# Vitis vinifera alanine--glyoxylate transaminase (VIT_07s0031g01330)

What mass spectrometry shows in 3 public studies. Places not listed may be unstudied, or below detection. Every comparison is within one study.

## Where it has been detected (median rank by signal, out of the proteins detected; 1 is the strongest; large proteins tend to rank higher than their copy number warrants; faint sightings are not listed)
• leaf  #600 of 2900 (1 study)
• leaf (Vitis vinifera with Grapevine red blotch virus)  #650 of 3000 (1 study)
• leaf petiole (Vitis vinifera with Grapevine red blotch virus)  #940 of 4000 (1 study)
• leaf petiole  #1000 of 3900 (1 study)
• berry skin (Vitis vinifera with Vitis labrusca)  #490 of 820 (1 study)
• berry skin (Vitis vinifera with Vitis berlandieri with Vitis riparia)  #550 of 1000 (1 study)
• berry skin  #550 of 1000 (1 study)
• young leaf (Vitis vinifera with Grapevine red blotch virus)  #970 of 2400 (1 study)
• berry mesocarp  #850 of 1400 (1 study)
• young leaf  #1200 of 2400 (1 study)